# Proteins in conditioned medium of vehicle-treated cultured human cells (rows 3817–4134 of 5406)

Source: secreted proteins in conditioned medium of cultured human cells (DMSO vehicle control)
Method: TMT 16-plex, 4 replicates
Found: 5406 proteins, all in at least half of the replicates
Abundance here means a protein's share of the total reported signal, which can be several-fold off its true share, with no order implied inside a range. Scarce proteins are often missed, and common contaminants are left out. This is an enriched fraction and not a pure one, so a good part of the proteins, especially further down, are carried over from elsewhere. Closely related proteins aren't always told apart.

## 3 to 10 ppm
AARSD1, Alanyl-tRNA editing protein Aarsd1
ABI1, Abl interactor 1
ACOX1, Peroxisomal acyl-coenzyme A oxidase 1
ACSS2, Acetyl-coenzyme A synthetase, cytoplasmic
ADPGK, ADP-dependent glucokinase
AHR, Aryl hydrocarbon receptor
AIMP2, Aminoacyl tRNA synthase complex-interacting multifunctional protein 2
AKAP9, A-kinase anchor protein 9
AKT1S1, Proline-rich AKT1 substrate 1
ALG6, Dolichyl pyrophosphate Man9GlcNAc2 alpha-1,3-glucosyltransferase
ALG9, Alpha-1,2-mannosyltransferase ALG9
ANAPC2, Anaphase-promoting complex subunit 2
ANKHD1, Ankyrin repeat and KH domain-containing protein 1
APCDD1L, Protein APCDD1-like
APOO, MICOS complex subunit MIC26
APPL2, DCC-interacting protein 13-beta
ARG2, Arginase-2, mitochondrial
ARID1A, AT-rich interactive domain-containing protein 1A
ARIH2, E3 ubiquitin-protein ligase ARIH2
ASF1A, Histone chaperone ASF1A
ATL1, Atlastin-1
ATP11B, Phospholipid-transporting ATPase IF
ATP13A2, Polyamine-transporting ATPase 13A2
ATP5MF, ATP synthase F(0) complex subunit f, mitochondrial
ATP5MG, ATP synthase F(0) complex subunit g, mitochondrial
ATP6V0A2, V-type proton ATPase 116 kDa subunit a 2
B4GALT3, Beta-1,4-galactosyltransferase 3
BABAM1, BRISC and BRCA1-A complex member 1
BAK1, Bcl-2 homologous antagonist/killer
BCKDHB, 2-oxoisovalerate dehydrogenase subunit beta, mitochondrial
BCL2L1, Bcl-2-like protein 1
BIN3, Bridging integrator 3
BLTP3B, Bridge-like lipid transfer protein family member 3B
BOLA3, BolA-like protein 3
BRAP, BRCA1-associated protein
BST2, Bone marrow stromal antigen 2
CASP4, Caspase-4
CBLL1, E3 ubiquitin-protein ligase Hakai
CCDC9B, Coiled-coil domain-containing protein 9B
CCNT1, Cyclin-T1
CCNYL1, Cyclin-Y-like protein 1
CDIPT, CDP-diacylglycerol--inositol 3-phosphatidyltransferase
CDYL, Chromodomain Y-like protein
CEBPB, CCAAT/enhancer-binding protein beta
CEP97, Centrosomal protein of 97 kDa
CHD3, Chromodomain-helicase-DNA-binding protein 3
CHERP, Calcium homeostasis endoplasmic reticulum protein
CHPF2, Chondroitin sulfate glucuronyltransferase
CHST15, Carbohydrate sulfotransferase 15
CLEC3B, Tetranectin
CNOT10, CCR4-NOT transcription complex subunit 10
CNPY3, Protein canopy homolog 3
COLGALT2, Procollagen galactosyltransferase 2
COMMD10, COMM domain-containing protein 10
COMMD4, COMM domain-containing protein 4
COPS7B, COP9 signalosome complex subunit 7b
COX7C, Cytochrome c oxidase subunit 7C, mitochondrial
CREB1, Cyclic AMP-responsive element-binding protein 1
CTTNBP2NL, CTTNBP2 N-terminal-like protein
CWC27, Spliceosome-associated protein CWC27 homolog
CYBA, Cytochrome b-245 light chain
DCAF1, DDB1- and CUL4-associated factor 1
DCBLD1, Discoidin, CUB and LCCL domain-containing protein 1
DCK, Deoxycytidine kinase
DDHD1, Phospholipase DDHD1
DDX54, ATP-dependent RNA helicase DDX54
DGUOK, Deoxyguanosine kinase, mitochondrial
DHTKD1, 2-oxoadipate dehydrogenase complex component E1
DIP2B, Disco-interacting protein 2 homolog B
DMAP1, DNA methyltransferase 1-associated protein 1
DNAJC16, DnaJ homolog subfamily C member 16
DOCK11, Dedicator of cytokinesis protein 11
DSC2, Desmocollin-2
DSN1, Kinetochore-associated protein DSN1 homolog
DUSP23, Dual specificity protein phosphatase 23
EED, Polycomb protein EED
EHHADH, Peroxisomal bifunctional enzyme
EHMT1, Histone-lysine N-methyltransferase EHMT1
EIF2AK2, Interferon-induced, double-stranded RNA-activated protein kinase
EIF2D, Eukaryotic translation initiation factor 2D
ELP1, Elongator complex protein 1
EMC6, ER membrane protein complex subunit 6
EML3, Echinoderm microtubule-associated protein-like 3
ENAH, Protein enabled homolog
ENOSF1, Mitochondrial enolase superfamily member 1
EPB41L1, Band 4.1-like protein 1
ERBB2, Receptor tyrosine-protein kinase erbB-2
ERCC3, General transcription and DNA repair factor IIH helicase/translocase subunit XPB
ERCC6L, DNA excision repair protein ERCC-6-like
ERO1B, ERO1-like protein beta
EVPL, Envoplakin
EXD2, Exonuclease 3'-5' domain-containing protein 2
EXOC2, Exocyst complex component 2
EXOSC1, Exosome complex component CSL4
FAM118B, Protein FAM118B
FAM169A, Soluble lamin-associated protein of 75 kDa
FAM83G, Protein FAM83G
FAM98B, Protein FAM98B
FASTKD2, FAST kinase domain-containing protein 2, mitochondrial
FCGRT, IgG receptor FcRn large subunit p51
FMNL3, Formin-like protein 3
FNBP1, Formin-binding protein 1
FOSL2, Fos-related antigen 2
FOXRED1, FAD-dependent oxidoreductase domain-containing protein 1
FREM2, FRAS1-related extracellular matrix protein 2
FZD6, Frizzled-6
GAK, Cyclin-G-associated kinase
GALK1, Galactokinase
GIT1, ARF GTPase-activating protein GIT1
GLMN, Glomulin
GNA12, Guanine nucleotide-binding protein subunit alpha-12
GNL2, Nucleolar GTP-binding protein 2
GOLT1B, Vesicle transport protein GOT1B
GPAA1, GPI-anchor transamidase component GPAA1
GPN1, GPN-loop GTPase 1
GPR39, G-protein coupled receptor 39
GPX3, Glutathione peroxidase 3
GRB10, Growth factor receptor-bound protein 10
GRIPAP1, GRIP1-associated protein 1
GTF2A1, Transcription initiation factor IIA subunit 1
GTPBP8, GTP-binding protein 8
GYS1, Glycogen [starch] synthase, muscle
H1-0, Histone H1.0
HDHD3, Haloacid dehalogenase-like hydrolase domain-containing protein 3
HMG20A, High mobility group protein 20A
HSF1, Heat shock factor protein 1
HTT, Huntingtin
IBA57, Iron-sulfur cluster assembly factor IBA57, mitochondrial
IGF2BP3, Insulin-like growth factor 2 mRNA-binding protein 3
IGFBP6, Insulin-like growth factor-binding protein 6
INPP5A, Inositol polyphosphate-5-phosphatase A
IRF2BP2, Interferon regulatory factor 2-binding protein 2
IRS2, Insulin receptor substrate 2
ISCU, Iron-sulfur cluster assembly enzyme ISCU
ITPK1, Inositol-tetrakisphosphate 1-kinase
KIDINS220, Kinase D-interacting substrate of 220 kDa
KIF2C, Kinesin-like protein KIF2C
LAGE3, EKC/KEOPS complex subunit LAGE3
LARP7, La-related protein 7
LIG1, DNA ligase 1
LIG4, DNA ligase 4
LIMD1, LIM domain-containing protein 1
LLGL1, Lethal(2) giant larvae protein homolog 1
LPP, Lipoma-preferred partner
LRCH1, Leucine-rich repeat and calponin homology domain-containing protein 1
LRCH3, DISP complex protein LRCH3
LRRC8E, Volume-regulated anion channel subunit LRRC8E
LTBR, Tumor necrosis factor receptor superfamily member 3
MAFG, Transcription factor MafG
MAFK, Transcription factor MafK
MAL2, Protein MAL2
MAP4K5, Mitogen-activated protein kinase kinase kinase kinase 5
MBP, Myelin basic protein
MEGF9, Multiple epidermal growth factor-like domains protein 9
METAP1, Methionine aminopeptidase 1
MFAP2, Microfibrillar-associated protein 2
MGST3, Glutathione S-transferase 3, mitochondrial
MICALL1, MICAL-like protein 1
MICU1, Calcium uptake protein 1, mitochondrial
MMUT, Methylmalonyl-CoA mutase, mitochondrial
MNAT1, CDK-activating kinase assembly factor MAT1
MOV10, Helicase MOV-10
MRPL17, Large ribosomal subunit protein bL17m
MRPL48, Large ribosomal subunit protein mL48
MRPS18A, Large ribosomal subunit protein mL66
MRRF, Ribosome-recycling factor, mitochondrial
MRTO4, mRNA turnover protein 4 homolog
MSANTD2, Myb/SANT-like DNA-binding domain-containing protein 2
MTA3, Metastasis-associated protein MTA3
MTG2, Mitochondrial ribosome-associated GTPase 2
MTHFD2, Bifunctional methylenetetrahydrofolate dehydrogenase/cyclohydrolase, mitochondrial
MTMR1, Phosphatidylinositol-3-phosphate phosphatase MTMR1
MTO1, 5-taurinomethyluridine-[tRNA] synthase subunit MTO1, mitochondrial
MTRR, Methionine synthase reductase
NBN, Nibrin
NBR1, Next to BRCA1 gene 1 protein
NCOA7, Nuclear receptor coactivator 7
NDRG3, Protein NDRG3
NDUFB3, NADH dehydrogenase [ubiquinone] 1 beta subcomplex subunit 3
NDUFB6, NADH dehydrogenase [ubiquinone] 1 beta subcomplex subunit 6
NGDN, Neuroguidin
NGLY1, Peptide-N(4)-(N-acetyl-beta-glucosaminyl)asparagine amidase
NHP2, H/ACA ribonucleoprotein complex subunit 2
NNMT, Nicotinamide N-methyltransferase
NOC4L, Nucleolar complex protein 4 homolog
NOL9, Polynucleotide 5'-hydroxyl-kinase NOL9
NPEPL1, Probable aminopeptidase NPEPL1
NT5C, 5'(3')-deoxyribonucleotidase, cytosolic type
NUF2, Kinetochore protein Nuf2
NUP210, Nuclear pore membrane glycoprotein 210
NUP43, Nucleoporin Nup43
NUP62, Nuclear pore glycoprotein p62
OCRL, Inositol polyphosphate 5-phosphatase OCRL
PARD3, Partitioning defective 3 homolog
PARS2, Probable proline--tRNA ligase, mitochondrial
PAXBP1, PAX3- and PAX7-binding protein 1
PCNT, Pericentrin
PDE2A, cGMP-dependent 3',5'-cyclic phosphodiesterase
PDZD11, PDZ domain-containing protein 11
PHRF1, PHD and RING finger domain-containing protein 1
PHYH, Phytanoyl-CoA dioxygenase, peroxisomal
PI4KA, Phosphatidylinositol 4-kinase alpha
PIGU, GPI-anchor transamidase component PIGU
PIK3R4, Phosphoinositide 3-kinase regulatory subunit 4
PIP4K2B, Phosphatidylinositol 5-phosphate 4-kinase type-2 beta
PKD2, Polycystin-2
PLCD1, 1-phosphatidylinositol 4,5-bisphosphate phosphodiesterase delta-1
PLCG2, 1-phosphatidylinositol 4,5-bisphosphate phosphodiesterase gamma-2
PLLP, Plasmolipin
PLSCR1, Phospholipid scramblase 1
POLDIP3, Polymerase delta-interacting protein 3
POLE3, DNA polymerase epsilon subunit 3
POLR1E, DNA-directed RNA polymerase I subunit RPA49
POLR1F, DNA-directed RNA polymerase I subunit RPA43
POLR2I, DNA-directed RNA polymerase II subunit RPB9
PPFIA1, Liprin-alpha-1
PPIG, Peptidyl-prolyl cis-trans isomerase G
PPME1, Protein phosphatase methylesterase 1
PPP1R9B, Neurabin-2
PPP6R3, Serine/threonine-protein phosphatase 6 regulatory subunit 3
PRXL2A, Peroxiredoxin-like 2A
PSMB9, Proteasome subunit beta type-9
PTGFRN, Prostaglandin F2 receptor negative regulator
PURB, Transcriptional regulator protein Pur-beta
PUS3, tRNA pseudouridine(38/39) synthase
PYCR3, Pyrroline-5-carboxylate reductase 3
QPCTL, Glutaminyl-peptide cyclotransferase-like protein
RAB9A, Ras-related protein Rab-9A
RABAC1, Prenylated Rab acceptor protein 1
RABEP2, Rab GTPase-binding effector protein 2
RABL6, Rab-like protein 6
RBSN, Rabenosyn-5
REEP4, Receptor expression-enhancing protein 4
REPS1, RalBP1-associated Eps domain-containing protein 1
RNASEL, 2-5A-dependent ribonuclease
RNF214, RING finger protein 214
RNF25, E3 ubiquitin-protein ligase RNF25
RNGTT, mRNA-capping enzyme
RNPS1, RNA-binding protein with serine-rich domain 1
RPF2, Ribosome production factor 2 homolog
RPRD1A, Regulation of nuclear pre-mRNA domain-containing protein 1A
RPRD2, Regulation of nuclear pre-mRNA domain-containing protein 2
RPS6KA3, Ribosomal protein S6 kinase alpha-3
RPUSD3, Mitochondrial mRNA pseudouridine synthase RPUSD3
RTF1, RNA polymerase-associated protein RTF1 homolog
RTKN, Rhotekin
RUFY3, Protein RUFY3
SCAMP4, Secretory carrier-associated membrane protein 4
SCYL2, SCY1-like protein 2
SDK1, Protein sidekick-1
SDSL, Serine dehydratase-like
SEMA3F, Semaphorin-3F
SFSWAP, Splicing factor, suppressor of white-apricot homolog
SFXN4, Sideroflexin-4
SHC1, SHC-transforming protein 1
SHKBP1, SH3KBP1-binding protein 1
SIPA1L3, Signal-induced proliferation-associated 1-like protein 3
SLC25A44, Solute carrier family 25 member 44
SLC30A9, Proton-coupled zinc antiporter SLC30A9, mitochondrial
SLC39A14, Metal cation symporter ZIP14
SLC43A3, Equilibrative nucleobase transporter 1
SLC67A1, Solute carrier family 67 member A1
SLC7A1, High affinity cationic amino acid transporter 1
SNTB1, Beta-1-syntrophin
SORCS2, VPS10 domain-containing receptor SorCS2
SPEN, Msx2-interacting protein
SPG21, Maspardin
SPIN1, Spindlin-1
SRA1, Steroid receptor RNA activator 1
SRCAP, Helicase SRCAP
SREK1, Splicing regulatory glutamine/lysine-rich protein 1
SRGAP1, SLIT-ROBO Rho GTPase-activating protein 1
ST3GAL1, CMP-N-acetylneuraminate-beta-galactosamide-alpha-2,3-sialyltransferase 1
ST8SIA4, CMP-N-acetylneuraminate-poly-alpha-2,8-sialyltransferase
STAMBPL1, AMSH-like protease
STAT2, Signal transducer and activator of transcription 2
STX12, Syntaxin-12
STX16, Syntaxin-16
SYNE1, Nesprin-1
SYNE3, Nesprin-3
SYTL2, Synaptotagmin-like protein 2
TAOK1, Serine/threonine-protein kinase TAO1
TBC1D22A, TBC1 domain family member 22A
TFB2M, Dimethyladenosine transferase 2, mitochondrial
THG1L, Probable tRNA(His) guanylyltransferase
THOC7, THO complex subunit 7
THSD4, Thrombospondin type-1 domain-containing protein 4
TIE1, Tyrosine-protein kinase receptor Tie-1
TMCO6, Transmembrane and coiled-coil domain-containing protein 6
TMEM209, Transmembrane protein 209
TMEM59, Transmembrane protein 59
TMEM87B, Transmembrane protein 87B
TMUB1, Transmembrane and ubiquitin-like domain-containing protein 1
TNPO3, Transportin-3
TOE1, Target of EGR1 protein 1
TOP3A, DNA topoisomerase 3-alpha
TRAFD1, TRAF-type zinc finger domain-containing protein 1
TRAPPC8, Trafficking protein particle complex subunit 8
TRIM38, E3 ubiquitin-protein ligase TRIM38
TRIM56, E3 ubiquitin-protein ligase TRIM56
TRIR, Telomerase RNA component interacting RNase
TRMT1, tRNA (guanine(26)-N(2))-dimethyltransferase
TXNL4B, Thioredoxin-like protein 4B
TYK2, Non-receptor tyrosine-protein kinase TYK2
UBAP2, Ubiquitin-associated protein 2
UBASH3B, Ubiquitin-associated and SH3 domain-containing protein B
UBE2O, (E3-independent) E2 ubiquitin-conjugating enzyme
UEVLD, Ubiquitin-conjugating enzyme E2 variant 3
UPF2, Regulator of nonsense transcripts 2
UTP20, Small subunit processome component 20 homolog
VARS2, Valine--tRNA ligase, mitochondrial
VPS36, Vacuolar protein-sorting-associated protein 36
VWA1, von Willebrand factor A domain-containing protein 1
WASL, Actin nucleation-promoting factor WASL
WDR37, WD repeat-containing protein 37
ZFC3H1, Zinc finger C3H1 domain-containing protein
ZMAT2, Zinc finger matrin-type protein 2
ZNRD2, Protein ZNRD2